== Danio rerio map2k1, Dual specificity mitogen-activated protein kinase kinase 1 ==

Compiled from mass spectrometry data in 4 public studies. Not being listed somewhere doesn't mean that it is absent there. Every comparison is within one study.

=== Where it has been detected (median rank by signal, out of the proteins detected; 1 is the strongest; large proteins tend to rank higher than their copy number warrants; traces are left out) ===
* PAC2 cells; rank 530 of 6400 (1 study)
* telencephalon; rank 270 of 700 (1 study)
* larva; rank 1800 of 6000 (1 study)
* larval trunk; rank 2900 of 6800 (1 study)

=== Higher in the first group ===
* day 28 (late stationary phase) vs day 4 (early exponential phase) [zebrafish PAC2 embryonic cell line cultured cells]: 1.8× (n=3)
* day 18 (early stationary phase) vs day 7 (mid-exponential phase) [zebrafish PAC2 embryonic cell line cultured cells]: 1.6× (n=3)